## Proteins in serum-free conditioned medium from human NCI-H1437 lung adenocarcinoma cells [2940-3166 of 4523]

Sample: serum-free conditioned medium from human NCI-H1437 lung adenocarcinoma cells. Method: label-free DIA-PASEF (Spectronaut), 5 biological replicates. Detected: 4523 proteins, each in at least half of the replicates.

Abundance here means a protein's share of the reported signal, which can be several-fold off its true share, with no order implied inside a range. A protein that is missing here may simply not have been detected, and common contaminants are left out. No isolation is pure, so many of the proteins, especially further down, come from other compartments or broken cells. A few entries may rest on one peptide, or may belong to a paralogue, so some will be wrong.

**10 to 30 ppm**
  ABI3BP | known location: secreted
  ACIN1 | known location: nucleus and nucleoplasm
  ADAMTS15 | known location: secreted and extracellular space
  ADAMTS3 | known location: secreted and extracellular space
  ADGRL1 | known location: cell membrane and cell projection
  ADGRL2 | known location: postsynaptic cell membrane
  ADSS1 | known location: cytoplasm
  AFAP1L2 | known location: cytoplasm
  AP3B1 | known location: cytoplasmic vesicle and clathrin-coated vesicle membrane
  APPL1 | known location: early endosome membrane and nucleus
  ARFGAP3 | known location: cytoplasm and Golgi
  ARFGEF2 | known location: cytoplasm and membrane
  ATG7 | known location: cytoplasm and preautophagosomal structure
  ATP2B4 | known location: cell membrane and cell projection
  ATP5PO | known location: mitochondrion
  ATP6V1H | known location: cytoplasmic vesicle and clathrin-coated vesicle membrane
  BAZ1B | known location: nucleus
  BCAS2 | known location: nucleus and nucleolus
  BDH2 | known location: cytoplasm
  BLOC1S2 | known location: cytoplasm and cytoskeleton
  BPNT2 | known location: Golgi
  BTF3L4
  C2 | known location: secreted and cell surface
  CA8
  CASP8 | known location: cytoplasm and nucleus
  CCAR1 | known location: cytoplasm and perinuclear region
  CCNK | known location: nucleus
  CD99 | known location: membrane
  CDON | known location: cell membrane
  CGN | known location: cell junction and tight junction
  CHD4 | known location: nucleus and cytoplasm
  CKB | known location: cytoplasm and cytosol
  CLEC11A | known location: cytoplasm and secreted
  COG4 | known location: cytoplasm and cytosol
  COMMD5 | known location: cytoplasm and nucleus
  CORO1A | known location: cytoplasm and cytoskeleton
  CPPED1 | known location: cytoplasm
  CRIP2
  CRK | known location: cytoplasm and cell membrane
  CRLF3 | known location: cytoplasm
  DBT | known location: mitochondrion
  DDX23 | known location: nucleus and chromosome
  DEK | known location: nucleus
  DLGAP5 | known location: nucleus and cytoplasm
  DNAAF5 | known location: cytoplasm and dynein axonemal particle
  DNAJB4 | known location: cytoplasm and cell membrane
  DTNB | known location: cytoplasm and postsynaptic density
  ECHDC1 | known location: cytoplasm and cytosol
  ECI2 | known location: mitochondrion and peroxisome
  EFNB3 | known location: membrane
  EGF | known location: membrane
  ELFN2 | known location: membrane
  EMC7 | known location: endoplasmic reticulum
  EPN1 | known location: cytoplasm and cell membrane
  ERBIN | known location: cell junction and hemidesmosome
  EXOSC1 | known location: nucleus and nucleolus
  EXOSC6 | known location: cytoplasm and nucleus
  FAHD1 | known location: mitochondrion and cytoplasm
  FAM114A1 | known location: cytoplasm
  FAM120A | known location: cytoplasm and cell membrane
  FHL3 | known location: nucleus and cytoplasm
  FNBP1 | known location: cytoplasm and cytoskeleton
  FZD6 | known location: membrane and cell membrane
  GABPA | known location: nucleus
  GAN | known location: cytoplasm and cytoskeleton
  GAPDHS | known location: cytoplasm
  GAR1 | known location: nucleus and nucleolus
  GINS4 | known location: nucleus and chromosome
  GLRX5 | known location: mitochondrion
  GRK2 | known location: cytoplasm and cell membrane
  GSTT2/GSTT2B | known location: cytoplasm and cytosol
  HIKESHI | known location: cytoplasm and cytosol
  HPD | known location: cytoplasm and endoplasmic reticulum
  INPP5A | known location: cell membrane and cell projection
  INTS13 | known location: nucleus and cytoplasm
  IRS2 | known location: cytoplasm and cytosol
  KGD4 | known location: mitochondrion
  KIAA1217 | known location: cytoplasm and cytoskeleton
  KIF11 | known location: cytoplasm and cytoskeleton
  KIF14 | known location: nucleus and cytoplasm
  KYAT1 | known location: cytoplasm and cytosol
  LEMD2 | known location: nucleus and cytoplasm
  LRP4 | known location: cell membrane
  LRRC20
  LRSAM1 | known location: cytoplasm
  LSM14A | known location: cytoplasm and p-body
  LSM2 | known location: nucleus
  LTBP2 | known location: secreted and extracellular space
  LUC7L
  MAK16 | known location: nucleus and nucleolus
  MINDY3 | known location: nucleus
  MINK1 | known location: cytoplasm and postsynaptic density
  MPRIP | known location: cytoplasm and cytoskeleton
  MRE11 | known location: nucleus and chromosome
  MYH14
  NAA35 | known location: cytoplasm
  NADK2 | known location: mitochondrion
  NAGK
  NARS2 | known location: mitochondrion
  NCAPG | known location: nucleus and cytoplasm
  NDC80 | known location: nucleus and chromosome
  NDUFAF2 | known location: mitochondrion
  NDUFS4 | known location: mitochondrion
  NEDD4L | known location: cytoplasm and Golgi
  NELFB | known location: nucleus
  NELFE | known location: nucleus and chromosome
  NFATC2IP | known location: nucleus and cytoplasm
  NID1 | known location: secreted and extracellular space
  NIP7 | known location: nucleus and nucleolus
  NMI | known location: cytoplasm and nucleus
  NOP14 | known location: nucleus and nucleolus
  NUP98 | known location: nucleus and nuclear pore complex
  OCRL | known location: cytoplasmic vesicle and phagosome membrane
  OGT | known location: nucleus and cytoplasm
  OLFML3 | known location: secreted
  ORM2 | known location: secreted
  PABPN1 | known location: nucleus and cytoplasm
  PARN | known location: nucleus and cytoplasm
  PCDH20 | known location: cell membrane
  PCID2 | known location: cytoplasm and nucleus
  PCYOX1 | known location: lysosome
  PCYT2
  PDE4D | known location: apical cell membrane and cytoplasm
  PDS5B | known location: nucleus
  PELP1 | known location: nucleus and nucleolus
  PGAM5 | known location: mitochondrion
  PGRMC2 | known location: membrane and nucleus
  PIH1D1 | known location: nucleus
  PIP5K1A | known location: cell membrane and cytoplasm
  POFUT2 | known location: endoplasmic reticulum and Golgi
  POLD3 | known location: cytoplasm and nucleus
  POLD4 | known location: nucleus
  POLDIP3 | known location: nucleus and cytoplasm
  POLR2G | known location: nucleus
  POLR3C | known location: nucleus
  POMK | known location: endoplasmic reticulum
  POP7 | known location: nucleus and nucleolus
  PPIL4 | known location: nucleus
  PPP1R10 | known location: nucleus and chromosome
  PPP1R11
  PPP1R9B | known location: cytoplasm and cytoskeleton
  PPP4R2 | known location: cytoplasm and cytoskeleton
  PPP4R3A | known location: cytoplasm and cytoskeleton
  PPWD1 | known location: nucleus
  PRCC | known location: nucleus
  PRKAR1A | known location: cell membrane
  PRPF31 | known location: nucleus and cajal body
  PTPN23 | known location: nucleus and cytoplasm
  PTTG1/PTTG2 | known location: cytoplasm and nucleus
  PURB | known location: nucleus
  PYCARD | known location: cytoplasm and inflammasome
  QTRT2 | known location: cytoplasm and mitochondrion
  RAB27B | known location: membrane and late endosome
  RAB34 | known location: cytoplasm and Golgi
  RABIF
  RBM10 | known location: nucleus
  RBM12B
  RBM25 | known location: nucleus and cytoplasm
  RFC2 | known location: nucleus
  RFTN1 | known location: cell membrane and cytoplasm
  ROR1 | known location: membrane and cell projection
  SAR1B | known location: endoplasmic reticulum and Golgi
  SCAMP1 | known location: Golgi and recycling endosome membrane
  SDF2 | known location: secreted
  SERPINB8 | known location: cytoplasm
  SETD3 | known location: cytoplasm and nucleus
  SF3B6 | known location: nucleus
  SIN3A | known location: nucleus and nucleolus
  SIRT5 | known location: mitochondrion and cytoplasm
  SLC12A7 | known location: cell membrane
  SLC4A1AP | known location: nucleus and cytoplasm
  SLC6A6 | known location: cell membrane
  SLIRP | known location: mitochondrion and nucleus
  SMAD3 | known location: cytoplasm and nucleus
  SMAP1 | known location: cell membrane
  SMARCB1 | known location: nucleus
  SMARCE1 | known location: nucleus
  SMOX | known location: cytoplasm and nucleus
  SRPK1 | known location: cytoplasm and nucleus
  SRPRA | known location: endoplasmic reticulum
  SSH3 | known location: cytoplasm and cytoskeleton
  STAG2 | known location: nucleus and chromosome
  STARD7 | known location: mitochondrion
  STXBP1 | known location: cytoplasm and cytosol
  SUCLA2 | known location: mitochondrion
  SUPT5H | known location: nucleus
  SYAP1 | known location: cytoplasm and perinuclear region
  TAOK3 | known location: cytoplasm and cell membrane
  TDP2 | known location: nucleus and pml body
  TDRKH | known location: cytoplasm and mitochondrion
  THOC2 | known location: nucleus and cytoplasm
  THUMPD1
  TMED4 | known location: endoplasmic reticulum
  TMEM106B | known location: late endosome membrane and lysosome
  TMEM266 | known location: cell membrane and cell projection
  TMEM87A | known location: cell membrane and Golgi
  TNS3 | known location: cell junction and focal adhesion
  TONSL | known location: nucleus and chromosome
  TRA2A | known location: nucleus
  TRA2B | known location: nucleus
  TRIM33 | known location: nucleus
  TRIP11 | known location: Golgi and cytoplasm
  TRMT5 | known location: mitochondrion and nucleus
  TRMT61A | known location: nucleus
  TSFM | known location: mitochondrion
  TSPAN7 | known location: membrane
  TTC5 | known location: nucleus and cytoplasm
  TTC9
  TXN2 | known location: mitochondrion
  TXNDC9 | known location: cytoplasm and nucleus
  UBE2B | known location: cell membrane and nucleus
  UBXN1 | known location: cytoplasm
  USP10 | known location: cytoplasm and nucleus
  VAMP7 | known location: cytoplasmic vesicle and secretory vesicle membrane
  VCAM1 | known location: cell membrane and secreted
  VPS36 | known location: cytoplasm and endosome
  VTI1B | known location: early endosome membrane and late endosome membrane
  WBP4 | known location: nucleus
  WDR11 | known location: cytoplasm and cytoskeleton
  WDR43 | known location: nucleus and nucleolus
  WDR45B | known location: preautophagosomal structure and lysosome
  WDR70
  XRCC4 | known location: nucleus and chromosome
  YBX2 | known location: cytoplasm and nucleus
  ZC3H14 | known location: nucleus and cytoplasm
  ZNF185 | known location: cytoplasm and cytoskeleton
  ZNF638 | known location: nucleus